# Saccharomyces cerevisiae Saccharopine dehydrogenase [NADP(+), L-glutamate-forming] (LYS9)

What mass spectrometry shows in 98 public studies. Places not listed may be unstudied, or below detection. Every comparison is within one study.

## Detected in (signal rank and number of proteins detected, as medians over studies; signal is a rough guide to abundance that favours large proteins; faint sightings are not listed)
• cultured cells | #390 of 2800 (89 studies, middle half 190 to 610)
• colonies | #680 of 2500 (1 study)
• yeast bread (Triticum aestivum with Saccharomyces cerevisiae) | #560 of 1400 (1 study)
• meiotic cells | #1500 of 2600 (1 study)

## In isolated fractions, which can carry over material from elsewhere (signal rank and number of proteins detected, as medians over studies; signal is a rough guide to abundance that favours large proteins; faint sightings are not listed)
• cultured cells, soluble fraction | #300 of 2700 (3 studies, 300 to 450)
• cultured cells, cytosol | #410 of 2600 (1 study)
• cultured cells, mitochondria | #650 of 4100 (1 study)
• cultured cells, chromatin | #870 of 4600 (1 study)

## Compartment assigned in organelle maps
• cytosol | yeast cells

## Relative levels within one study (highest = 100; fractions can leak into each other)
• fractions of cultured cells: whole 100, ER membranes, Rtn1 immunoisolation 21, crude membranes 16, carbonate-washed membranes 12
• fractions of cultured cells: 50 kDa filter retentate 100, 100 kDa filter retentate 100, 30 kDa filter retentate 22
• fractions of cultured cells: cytosol 100, 3,000 g pellet 23, 1,000 g pellet 20, 12,000 g pellet 19, down to 78,000 g pellet 2

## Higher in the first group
• 12 °C vs 30 °C, in Saccharomyces cerevisiae bioethanol strain Ethanol Red grown in anaerobic glucose-limited chemostats: 3.5x (n=3)
• replicatively aged vs young cells, both in normal 2% dextrose, in whole-cell extracts of Saccharomyces cerevisiae cells sorted by replicative age: 4.1x (n=3)
• 42 °C for 60 min vs 25 °C, Hsf1-depleted Msn2/4-deleted cells, in Saccharomyces cerevisiae cells: 1.7x (n=3)
• Hsf1 depletion with Msn2/Msn4 deletion vs wild type, at 37 °C for 60 min, in Saccharomyces cerevisiae cells: 2.3x (n=3)
• PAN3 deletion vs wild type, in Saccharomyces cerevisiae cells: 1.7x (n=4)
• ubc4 deletion vs wild type, in exponentially growing Saccharomyces cerevisiae W303 cells in YEPD medium at 25 °C: 1.3x (n=3)
• desiccated and rehydrated soluble fraction vs total lysate, in clarified lysate of Saccharomyces cerevisiae BY4742 cells from log-phase culture: 1.6x (n=3)
• prior heat shock vs no heat shock, 1 h glucose starvation, in haploid Saccharomyces cerevisiae cells grown in SCD medium: 2x (n=4)

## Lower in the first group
• nitrogen limitation (C/N 30) vs carbon limitation, in Saccharomyces cerevisiae chemostat cultures at dilution rate 0.2 per hour: 1.4x (n=2)
• nitrogen limitation (C/N 50) vs carbon limitation, in Saccharomyces cerevisiae chemostat cultures at dilution rate 0.2 per hour: 1.5x (n=2)
• NatA knockout vs wild type, both grown on glycerol, in BY4741 yeast cells: 1.8x (n=3)
• 10 mM 3-AT (15 min) vs untreated, monosome fraction, in sucrose gradient fractions of formaldehyde-crosslinked cytoplasmic extracts from Saccharomyces cerevisiae BY4741 cells: 3x (n=4)
• GC7 vs no GC7, both in wild type under 6 h nitrogen starvation, in Saccharomyces cerevisiae BY4741 yeast cells: 1.7x (n=4)
• spe1 deletion vs wild type, both under 6 h nitrogen starvation, in Saccharomyces cerevisiae BY4741 yeast cells: 3.7x (n=4)
• oleate vs glucose as carbon source, in whole cells of Saccharomyces cerevisiae strain BY4741: 10x (n=4)

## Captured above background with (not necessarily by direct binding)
• microcystin-LR beads (exponentially growing cells) vs empty beads, in pull-downs from Saccharomyces cerevisiae cell lysates: 2.1x (n=3)

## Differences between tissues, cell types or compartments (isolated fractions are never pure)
• Elo3-isolated ER membranes vs whole cell lysate, in Saccharomyces cerevisiae cells expressing Elo3 bait grown in SCD complete medium: 5.2x lower (n=3)
• Rtn1-isolated ER membranes vs whole cell lysate, in Saccharomyces cerevisiae cells expressing Rtn1 bait grown in SCD complete medium: 5.2x lower (n=3)